# Tekt2 Tektin-2 in Mus musculus

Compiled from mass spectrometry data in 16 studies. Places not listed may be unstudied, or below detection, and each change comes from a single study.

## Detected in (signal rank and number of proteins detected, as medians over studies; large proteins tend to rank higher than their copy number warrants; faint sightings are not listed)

sperm  no. 280 of 4600 (2 studies, 94 to 470)
forearm bone  no. 930 of 6400 (1 study)
femur  no. 1300 of 6200 (1 study)
round spermatids  no. 1600 of 6100 (2 studies, 1300 to 1900)
testis  no. 1400 of 4400 (7 studies, 220 to 2300)
pelvis  no. 1800 of 6100 (1 study)
alveolar type 2 cells  no. 2000 of 3700 (1 study)
lung  no. 5200 of 9700 (1 study)

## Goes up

round spermatids vs late diplotene spermatocytes, in sorted male germ cells from mouse testis: 5.9× (n=3)
early diplotene vs late pachytene spermatocytes, in sorted male germ cells from mouse testis: 2.7× (n=3)

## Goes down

Tmem232 knockout vs wild type, in sperm from the cauda epididymis of 8-week-old male mice: 2.3× (n=3)
Tekt1 knockout vs wild type, in epididymal spermatozoa of adult C57BL/6J mice: 52× (n=3)
Mov10l1 conditional knockout vs littermate control, in testes of adult mice: 2.4× (n=5)
NHWD870 (4 mg/kg, 3 weeks) vs untreated, in testis of six-week-old male C57 mice: 1.9× (n=3)